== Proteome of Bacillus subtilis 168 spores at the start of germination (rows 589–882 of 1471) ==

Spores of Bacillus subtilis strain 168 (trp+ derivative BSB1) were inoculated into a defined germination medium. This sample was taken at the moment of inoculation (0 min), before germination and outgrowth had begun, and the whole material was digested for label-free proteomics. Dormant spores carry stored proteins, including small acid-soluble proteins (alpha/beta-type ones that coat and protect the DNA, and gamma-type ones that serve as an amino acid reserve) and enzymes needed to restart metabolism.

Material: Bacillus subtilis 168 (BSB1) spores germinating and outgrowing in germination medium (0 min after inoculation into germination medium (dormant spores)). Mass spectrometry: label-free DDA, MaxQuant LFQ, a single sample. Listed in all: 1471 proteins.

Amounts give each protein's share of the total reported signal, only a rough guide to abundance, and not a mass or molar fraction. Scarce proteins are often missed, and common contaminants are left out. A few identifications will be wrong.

589. opuAA Glycine betaine transport ATP-binding protein OpuAA [P46920] — 150 ppm
590. htpG Chaperone protein HtpG [P46208] — 150 ppm
591. ykwC Uncharacterized oxidoreductase YkwC [O34948] — 150 ppm
592. yusI Uncharacterized protein YusI [O32175] — 150 ppm
593. ysmB Uncharacterized HTH-type transcriptional regulator YsmB [P97247] — 150 ppm
594. isp Major intracellular serine protease [P11018] — 150 ppm
595. yutF 5'-nucleotidase YutF [O32125] — 150 ppm
596. panC Pantothenate synthetase [P52998] — 150 ppm
597. mnaA UDP-N-acetylglucosamine 2-epimerase [P39131] — 150 ppm
598. ytkD Putative 8-oxo-dGTP diphosphatase YtkD [O35013] — 150 ppm
599. sndA N-acetyl-L-cysteine deacetylase [O34980] — 150 ppm
600. buk Probable butyrate kinase [P54532] — 140 ppm
601. yojK Uncharacterized UDP-glucosyltransferase YojK [O31853] — 140 ppm
602. secA Protein translocase subunit SecA [P28366] — 140 ppm
603. ykfB L-Ala-D/L-Glu epimerase [O34508] — 140 ppm
604. yjbK Putative triphosphatase YjbK [O31609] — 140 ppm
605. proA Gamma-glutamyl phosphate reductase [P39821] — 140 ppm
606. nadK2 NAD kinase 2 [O34934] — 140 ppm
607. gerD Spore germination protein GerD [P16450] — 140 ppm
608. nagP PTS system N-acetylglucosamine-specific EIICB component [O34521] — 140 ppm
609. ypuA Uncharacterized protein YpuA [P31847] — 140 ppm
610. ykrA Putative phosphatase YkrA [Q45494] — 140 ppm
611. yjcH Uncharacterized protein YjcH [O31630] — 140 ppm
612. ypvA Probable ATP-dependent helicase YpvA [P50831] — 140 ppm
613. accA Acetyl-coenzyme A carboxylase carboxyl transferase subunit alpha [O34847] — 140 ppm
614. hprK HPr kinase/phosphorylase [O34483] — 140 ppm
615. melA Alpha-galactosidase [O34645] — 140 ppm
616. yisK Oxaloacetate tautomerase YisK [O06724] — 140 ppm
617. catE Catechol-2,3-dioxygenase [P54721] — 140 ppm
618. yraE Uncharacterized protein YraE [O06011] — 140 ppm
619. phoH PhoH-like protein [P46343] — 140 ppm
620. ytiB Putative carbonic anhydrase YtiB [O34872] — 140 ppm
621. floA Flotillin-like protein FloA [P54466] — 140 ppm
622. yvlB Uncharacterized protein YvlB [O34628] — 140 ppm
623. murAB UDP-N-acetylglucosamine 1-carboxyvinyltransferase 2 [P19670] — 140 ppm
624. ygaC Nucleoside triphosphate/diphosphate phosphatase [Q796Z1] — 140 ppm
625. ydhE Uncharacterized UDP-glucosyltransferase YdhE [O05496] — 130 ppm
626. msrB Peptide methionine sulfoxide reductase MsrB [P54155] — 130 ppm
627. rsfS Ribosomal silencing factor RsfS [P54457] — 130 ppm
628. abf2 Intracellular exo-alpha-L-arabinofuranosidase 2 [P94552] — 130 ppm
629. yxbD Uncharacterized protein YxbD [P46328] — 130 ppm
630. ndoA Endoribonuclease EndoA [P96622] — 130 ppm
631. yqiS Probable phosphate butyryltransferase [P54530] — 130 ppm
632. accD Acetyl-coenzyme A carboxylase carboxyl transferase subunit beta [C0SP93] — 130 ppm
633. yoqW Abasic site processing protein YoqW [O31916] — 130 ppm
634. csaA Probable chaperone CsaA [P37584] — 130 ppm
635. iolU scyllo-inositol 2-dehydrogenase (NADP(+)) IolU [O05265] — 130 ppm
636. glcK Glucokinase [P54495] — 130 ppm
637. uvrA UvrABC system protein A [O34863] — 130 ppm
638. yhdR Putative aspartate aminotransferase YhdR [O07587] — 130 ppm
639. oxdD Oxalate decarboxylase OxdD [O34767] — 130 ppm
640. yraD Spore coat protein F-like protein YraD [O06010] — 130 ppm
641. yxeI Penicillin V acylase [P54948] — 130 ppm
642. yfjT Uncharacterized protein YfjT [O35041] — 130 ppm
643. rsbV Anti-sigma-B factor antagonist [P17903] — 130 ppm
644. ytzD Uncharacterized protein YtzD [O34503] — 130 ppm
645. rplT Large ribosomal subunit protein bL20 [P55873] — 130 ppm
646. yqeK Bis(5'-nucleosyl)-tetraphosphatase, symmetrical [P54456] — 130 ppm
647. yqcF Immunity protein YqcF [P45941] — 130 ppm
648. atpF ATP synthase subunit b [P37814] — 130 ppm
649. yrrK Putative pre-16S rRNA nuclease [O34634] — 130 ppm
650. fbp Fructose-1,6-bisphosphatase class 3 [Q45597] — 120 ppm
651. atpG ATP synthase gamma chain [P37810] — 120 ppm
652. atpH ATP synthase subunit delta [P37811] — 120 ppm
653. rsfA Prespore-specific transcriptional regulator RsfA [P39650] — 120 ppm
654. yloC Endoribonuclease YloC [O34441] — 120 ppm
655. pbpE Penicillin-binding protein 4* [P32959] — 120 ppm
656. spoIVA Stage IV sporulation protein A [P35149] — 120 ppm
657. rplO Large ribosomal subunit protein uL15 [P19946] — 120 ppm
658. serB Phosphoserine phosphatase [P94512] — 120 ppm
659. yflT General stress protein 17M [P80241] — 120 ppm
660. yqfL Putative pyruvate, phosphate dikinase regulatory protein [P54470] — 120 ppm
661. yqgX Probable metallo-hydrolase YqgX [P54501] — 120 ppm
662. bmrU Putative lipid kinase BmrU [P39074] — 120 ppm
663. iolA Malonate-semialdehyde dehydrogenase [P42412] — 120 ppm
664. yjcF Uncharacterized N-acetyltransferase YjcF [O31628] — 120 ppm
665. dxr 1-deoxy-D-xylulose 5-phosphate reductoisomerase [O31753] — 120 ppm
666. rpe Ribulose-phosphate 3-epimerase [O34557] — 120 ppm
667. yfkK UPF0435 protein YfkK [O35019] — 120 ppm
668. hup2 SPbeta prophage-derived DNA-binding protein HU 2 [P68573] — 120 ppm
669. degU Transcriptional regulatory protein DegU [P13800] — 120 ppm
670. hflX GTPase HflX [P94478] — 120 ppm
671. ymdB 2',3'-cyclic-nucleotide 2'-phosphodiesterase [O31775] — 120 ppm
672. hemB Delta-aminolevulinic acid dehydratase [P30950] — 120 ppm
673. patB Cystathionine beta-lyase PatB [Q08432] — 120 ppm
674. aroB 3-dehydroquinate synthase [P31102] — 120 ppm
675. yncF Deoxyuridine 5'-triphosphate nucleotidohydrolase YncF [O31801] — 110 ppm
676. ydjP AB hydrolase superfamily protein YdjP [O34592] — 110 ppm
677. ywhD Uncharacterized protein YwhD [P70996] — 110 ppm
678. yqfT Uncharacterized protein YqfT [P54477] — 110 ppm
679. thiM Hydroxyethylthiazole kinase [P39593] — 110 ppm
680. ykgA Uncharacterized protein YkgA [O34497] — 110 ppm
681. katA Vegetative catalase [P26901] — 110 ppm
682. uvrB UvrABC system protein B [P37954] — 110 ppm
683. ygxA Uncharacterized protein YgxA [Q04385] — 110 ppm
684. yqfX Uncharacterized protein YqfX [P54481] — 110 ppm
685. yhcX Probable hydrolase YhcX [P54608] — 110 ppm
686. yusU Uncharacterized protein YusU [O32187] — 110 ppm
687. purL Phosphoribosylformylglycinamidine synthase subunit PurL [P12042] — 110 ppm
688. tyrA Prephenate dehydrogenase [P20692] — 110 ppm
689. yvaP Uncharacterized HTH-type transcriptional regulator YvaP [O32238] — 110 ppm
690. dnaA Chromosomal replication initiator protein DnaA [P05648] — 110 ppm
691. ispG 4-hydroxy-3-methylbut-2-en-1-yl diphosphate synthase (flavodoxin) [P54482] — 110 ppm
692. thiF Sulfur carrier protein ThiS adenylyltransferase [O31619] — 110 ppm
693. spoIIIAG Stage III sporulation protein AG [P49784] — 110 ppm
694. rpmA Large ribosomal subunit protein bL27 [P05657] — 110 ppm
695. yozC Uncharacterized protein YozC [O31848] — 110 ppm
696. srfAA Surfactin synthase subunit 1 [P27206] — 110 ppm
697. ylmE Pyridoxal phosphate homeostasis protein [O31727] — 110 ppm
698. rsmG Ribosomal RNA small subunit methyltransferase G [P25813] — 100 ppm
699. yvcA Putative lipoprotein YvcA [O06965] — 100 ppm
700. yjzC Uncharacterized protein YjzC [O34585] — 100 ppm
701. ynzC UPF0291 protein YnzC [O31818] — 100 ppm
702. ywnB Uncharacterized protein YwnB [P71037] — 100 ppm
703. lytC N-acetylmuramoyl-L-alanine amidase LytC [Q02114] — 100 ppm
704. spoVIF Sporulation-specific transcription factor SpoVIF [O31625] — 100 ppm
705. dat D-alanine aminotransferase [O07597] — 100 ppm
706. ykuV Thiol-disulfide oxidoreductase YkuV [O31699] — 100 ppm
707. treA Trehalose-6-phosphate hydrolase [P39795] — 100 ppm
708. ykuR N-acetyldiaminopimelate deacetylase [O34916] — 100 ppm
709. hisB Imidazoleglycerol-phosphate dehydratase [O34683] — 100 ppm
710. ywrF Uncharacterized protein YwrF [O05220] — 100 ppm
711. yitU 5-amino-6-(5-phospho-D-ribitylamino)uracil phosphatase YitU [P70947] — 100 ppm
712. yqgV UPF0045 protein YqgV [P54499] — 100 ppm
713. rpsO Small ribosomal subunit protein uS15 [P21473] — 100 ppm
714. asnB Asparagine synthetase [glutamine-hydrolyzing] 1 [P54420] — 100 ppm
715. wprA Cell wall-associated protease [P54423] — 100 ppm
716. ffh Signal recognition particle protein [P37105] — 100 ppm
717. purT Formate-dependent phosphoribosylglycinamide formyltransferase [P39771] — 100 ppm
718. mhqO Putative ring-cleaving dioxygenase MhqO [P96693] — 100 ppm
719. ylmB N-formyl-4-amino-5-aminomethyl-2-methylpyrimidine deformylase [O31724] — 100 ppm
720. ribT Protein RibT [P17622] — 100 ppm
721. speH S-adenosylmethionine decarboxylase proenzyme [O34426] — 100 ppm
722. rpsQ Small ribosomal subunit protein uS17 [P12874] — 100 ppm
723. yjdH Uncharacterized protein YjdH [O31649] — 100 ppm
724. cdaS Cyclic di-AMP synthase CdaS [O31854] — 99 ppm
725. dus2 Probable tRNA-dihydrouridine synthase 2 [O31546] — 99 ppm
726. yheG Uncharacterized protein YheG [O07548] — 99 ppm
727. plsX Phosphate acyltransferase [P71018] — 98 ppm
728. bfmBC Dihydrolipoyl dehydrogenase [P54533] — 97 ppm
729. adeC Adenine deaminase [P39761] — 96 ppm
730. hisD Histidinol dehydrogenase [O34651] — 96 ppm
731. yugG Uncharacterized HTH-type transcriptional regulator YugG [O05236] — 95 ppm
732. coxA Sporulation cortex protein CoxA [P94446] — 95 ppm
733. fruA PTS system fructose-specific EIIABC component [P71012] — 95 ppm
734. yfjC Uncharacterized protein YfjC [O31556] — 94 ppm
735. ribBA Riboflavin biosynthesis protein RibBA [P17620] — 94 ppm
736. yqaE Uncharacterized HTH-type transcriptional regulator YqaE [P45902] — 94 ppm
737. pxpA 5-oxoprolinase subunit A [P42963] — 94 ppm
738. rok Repressor Rok [O34857] — 93 ppm
739. ydaB Putative acyl--CoA ligase YdaB [P96575] — 93 ppm
740. bsaA Glutathione peroxidase homolog BsaA [P52035] — 93 ppm
741. ywcH Uncharacterized protein YwcH [P39606] — 92 ppm
742. mutSB Putative endonuclease MutS2 [P94545] — 92 ppm
743. malL Oligo-1,6-glucosidase 1 [O06994] — 92 ppm
744. soj Sporulation initiation inhibitor protein Soj [P37522] — 91 ppm
745. yvdT Uncharacterized HTH-type transcriptional regulator YvdT [O07001] — 91 ppm
746. sufA Uncharacterized protein SufA [O32113] — 91 ppm
747. iolW scyllo-inositol 2-dehydrogenase (NADP(+)) IolW [O32223] — 90 ppm
748. nupN ABC transporter guanosine-binding protein NupN [O05252] — 90 ppm
749. sucC Succinate--CoA ligase [ADP-forming] subunit beta [P80886] — 89 ppm
750. hisZ ATP phosphoribosyltransferase regulatory subunit [O34459] — 89 ppm
751. spoIIQ Stage II sporulation protein Q [P71044] — 89 ppm
752. rbgA Ribosome biogenesis GTPase A [O31743] — 89 ppm
753. yrkC Uncharacterized protein YrkC [P54430] — 88 ppm
754. dltC D-alanyl carrier protein [P39579] — 88 ppm
755. lexA LexA repressor [P31080] — 88 ppm
756. nfo Probable endonuclease 4 [P54476] — 87 ppm
757. yonI SPbeta prophage-derived uncharacterized protein YonI [O31949] — 87 ppm
758. mhqE Putative ring-cleaving dioxygenase MhqE [O34543] — 87 ppm
759. trmK tRNA (adenine(22)-N(1))-methyltransferase [P54471] — 87 ppm
760. ywlG UPF0340 protein YwlG [P39157] — 87 ppm
761. ymfM Uncharacterized membrane protein YmfM [O31771] — 85 ppm
762. dapX Probable N-acetyl-LL-diaminopimelate aminotransferase [P16524] — 85 ppm
763. mtnU 2-oxoglutaramate amidase [O31664] — 84 ppm
764. hisC Histidinol-phosphate aminotransferase [P17731] — 84 ppm
765. rplX Large ribosomal subunit protein uL24 [P0CI78] — 84 ppm
766. gcvPB Probable glycine dehydrogenase (decarboxylating) subunit 2 [P54377] — 83 ppm
767. ybxB Uncharacterized protein YbxB [P37872] — 82 ppm
768. araA L-arabinose isomerase [P94523] — 82 ppm
769. spoVG Putative septation protein SpoVG [P28015] — 82 ppm
770. qcrA Menaquinol:cytochrome c reductase iron-sulfur subunit [P46911] — 82 ppm
771. splA Transcriptional regulator SplA [P37955] — 81 ppm
772. ywqK Immunity protein YwqK [P96723] — 81 ppm
773. yokJ Immunity protein YokJ [O31997] — 81 ppm
774. yfhM AB hydrolase superfamily protein YfhM [O31581] — 81 ppm
775. fadH Probable 2,4-dienoyl-CoA reductase [(2E)-enoyl-CoA-producing] [O34717] — 80 ppm
776. nadD Nicotinate-nucleotide adenylyltransferase [P54455] — 80 ppm
777. ywlE Protein-arginine-phosphatase [P39155] — 79 ppm
778. malR Transcriptional regulatory protein MalR [O05251] — 79 ppm
779. kbl 8-amino-7-oxononanoate synthase 1 [O31777] — 79 ppm
780. rho Transcription termination factor Rho [Q03222] — 79 ppm
781. yopR SPbeta prophage-derived uncharacterized protein YopR [O34558] — 79 ppm
782. aroK Shikimate kinase [P37944] — 78 ppm
783. ispH 4-hydroxy-3-methylbut-2-enyl diphosphate reductase [P54473] — 78 ppm
784. ydbM Putative acyl-CoA dehydrogenase YdbM [P96608] — 78 ppm
785. mcsA Protein-arginine kinase activator protein [P37569] — 78 ppm
786. ypoP Uncharacterized HTH-type transcriptional regulator YpoP [P54182] — 78 ppm
787. yhfM Uncharacterized protein YhfM [O07611] — 77 ppm
788. ylyB Uncharacterized RNA pseudouridine synthase YlyB [Q45480] — 77 ppm
789. metAA Homoserine O-acetyltransferase [P54167] — 77 ppm
790. yopS SPbeta prophage-derived uncharacterized HTH-type transcriptional regulator YopS [O34766] — 77 ppm
791. azoR1 FMN-dependent NADH:quinone oxidoreductase 1 [O35022] — 76 ppm
792. ribD Riboflavin biosynthesis protein RibD [P17618] — 75 ppm
793. purF Amidophosphoribosyltransferase [P00497] — 75 ppm
794. rplV Large ribosomal subunit protein uL22 [P42060] — 75 ppm
795. yvyI Putative mannose-6-phosphate isomerase YvyI [P39841] — 75 ppm
796. trpS Tryptophan--tRNA ligase [P21656] — 74 ppm
797. mleA NAD-dependent malic enzyme 1 [P54572] — 74 ppm
798. yvbT Uncharacterized protein YvbT [O32254] — 74 ppm
799. moeA Molybdopterin molybdenumtransferase [O31703] — 73 ppm
800. yezG Immunity protein YezG [C0H3X4] — 73 ppm
801. ponA Penicillin-binding protein 1A/1B [P39793] — 73 ppm
802. galT Galactose-1-phosphate uridylyltransferase [P39575] — 72 ppm
803. ywiB Uncharacterized beta-barrel protein YwiB [O07624] — 72 ppm
804. yydG Putative peptide biosynthesis protein YydG [Q45595] — 72 ppm
805. tenA Aminopyrimidine aminohydrolase [P25052] — 72 ppm
806. yuxO Putative esterase ComA2 [P14205] — 71 ppm
807. xseB Exodeoxyribonuclease 7 small subunit [P54522] — 71 ppm
808. pncA Uncharacterized isochorismatase family protein PncA [O32091] — 70 ppm
809. minD Septum site-determining protein MinD [Q01464] — 70 ppm
810. kapB Kinase-associated lipoprotein B [Q08429] — 70 ppm
811. bshA N-acetyl-alpha-D-glucosaminyl L-malate synthase [P42982] — 69 ppm
812. yfiR Uncharacterized HTH-type transcriptional regulator YfiR [O31560] — 69 ppm
813. ysmA Uncharacterized protein YsmA [P11469] — 69 ppm
814. nrdR Transcriptional repressor NrdR [Q45549] — 69 ppm
815. yfmR Uncharacterized ABC transporter ATP-binding protein YfmR [O06476] — 69 ppm
816. pcrA ATP-dependent DNA helicase PcrA [O34580] — 69 ppm
817. dbpA ATP-dependent RNA helicase DbpA [P42305] — 68 ppm
818. ilvC Ketol-acid reductoisomerase (NADP(+)) [P37253] — 68 ppm
819. bioK L-Lysine--8-amino-7-oxononanoate transaminase [P53555] — 68 ppm
820. ald Alanine dehydrogenase [Q08352] — 68 ppm
821. yvyE IMPACT family member YvyE [P32437] — 67 ppm
822. tsaB tRNA threonylcarbamoyladenosine biosynthesis protein TsaB [O05516] — 67 ppm
823. ydcC Sporulation protein YdcC [P96619] — 67 ppm
824. spoIIAA Anti-sigma F factor antagonist [P10727] — 67 ppm
825. yqeM Putative methyltransferase YqeM [P54458] — 67 ppm
826. ynbB Uncharacterized protein YnbB [P94479] — 67 ppm
827. yjbL UPF0738 protein YjbL [O31610] — 66 ppm
828. ykoF Putative HMP/thiamine-binding protein YkoF [O34911] — 66 ppm
829. yrbF Sec translocon accessory complex subunit YrbF [O32052] — 66 ppm
830. yrrB TPR repeat-containing protein YrrB [O34452] — 65 ppm
831. purK N5-carboxyaminoimidazole ribonucleotide synthase [P12045] — 65 ppm
832. ppnKA NAD kinase 1 [O31612] — 64 ppm
833. ribC Bifunctional riboflavin kinase/FMN adenylyltransferase [P54575] — 64 ppm
834. purU Formyltetrahydrofolate deformylase [O34990] — 64 ppm
835. mbl Cell shape-determining protein Mbl [P39751] — 64 ppm
836. ywpJ Phosphatase YwpJ [P94592] — 63 ppm
837. mstX Protein mistic [Q5BU39] — 63 ppm
838. ptsG PTS system glucose-specific EIICBA component [P20166] — 63 ppm
839. levE PTS system fructose-specific EIIB component [P26380] — 63 ppm
840. qcrB Menaquinol:cytochrome c reductase cytochrome b subunit [P46912] — 62 ppm
841. dhbA 2,3-dihydro-2,3-dihydroxybenzoate dehydrogenase [P39071] — 62 ppm
842. speA Arginine decarboxylase [P21885] — 62 ppm
843. ypjD Uncharacterized protein YpjD [P42979] — 62 ppm
844. purR Purine biosynthesis transcriptional repressor PurR [P37551] — 62 ppm
845. etfA Electron transfer flavoprotein subunit alpha [P94551] — 62 ppm
846. rsbT Serine/threonine-protein kinase RsbT [P42411] — 62 ppm
847. yddK Uncharacterized protein YddK [P96648] — 61 ppm
848. ccdB Protein CcdB [P45709] — 61 ppm
849. leuC 3-isopropylmalate dehydratase large subunit [P80858] — 61 ppm
850. yfmT Benzaldehyde dehydrogenase YfmT [O06478] — 61 ppm
851. opuAC Glycine betaine-binding protein OpuAC [P46922] — 61 ppm
852. ywnA Putative HTH-type transcriptional regulator YwnA [P71036] — 60 ppm
853. glpD Aerobic glycerol-3-phosphate dehydrogenase [P18158] — 60 ppm
854. lysC Aspartokinase 2 [P08495] — 60 ppm
855. fliW Flagellar assembly factor FliW [P96503] — 59 ppm
856. mhqR HTH-type transcriptional regulator MhqR [O31672] — 57 ppm
857. menD 2-succinyl-5-enolpyruvyl-6-hydroxy-3-cyclohexene-1-carboxylate synthase [P23970] — 57 ppm
858. ykuM Uncharacterized HTH-type transcriptional regulator YkuM [O34827] — 57 ppm
859. aroD 3-dehydroquinate dehydratase [P35146] — 57 ppm
860. mreB Cell shape-determining protein MreB [Q01465] — 57 ppm
861. iscS2 Putative cysteine desulfurase IscS 2 [O34874] — 57 ppm
862. ydiF Putative ATP-binding protein YdiF [O05519] — 57 ppm
863. yobK Immunity protein YobK [O34596] — 57 ppm
864. sunS SPbeta prophage-derived glycosyltransferase SunS [O31986] — 57 ppm
865. sumT Uroporphyrinogen-III C-methyltransferase [O34744] — 57 ppm
866. cypC Fatty-acid peroxygenase [O31440] — 57 ppm
867. rsgA Small ribosomal subunit biogenesis GTPase RsgA [O34530] — 57 ppm
868. sdhA Succinate dehydrogenase flavoprotein subunit [P08065] — 56 ppm
869. ylbP Uncharacterized N-acetyltransferase YlbP [O34468] — 56 ppm
870. rsbRB RsbT co-antagonist protein RsbRB [O34860] — 56 ppm
871. mfd Transcription-repair-coupling factor [P37474] — 56 ppm
872. fapR Transcription factor FapR [O34835] — 56 ppm
873. ydjF Phage shock protein A homolog [P54617] — 55 ppm
874. ycbJ Uncharacterized protein YcbJ [P42242] — 55 ppm
875. trmD tRNA (guanine-N(1)-)-methyltransferase [O31741] — 55 ppm
876. rulQ RNA-binding protein YlxQ [P32729] — 55 ppm
877. yurR Uncharacterized oxidoreductase YurR [O32159] — 55 ppm
878. miaA tRNA dimethylallyltransferase [O31795] — 54 ppm
879. pxpB 5-oxoprolinase subunit B [P60495] — 54 ppm
880. dapG Aspartokinase 1 [Q04795] — 54 ppm
881. zur Zinc-specific metallo-regulatory protein [P54479] — 54 ppm
882. bglA Aryl-phospho-beta-D-glucosidase BglA [P42973] — 54 ppm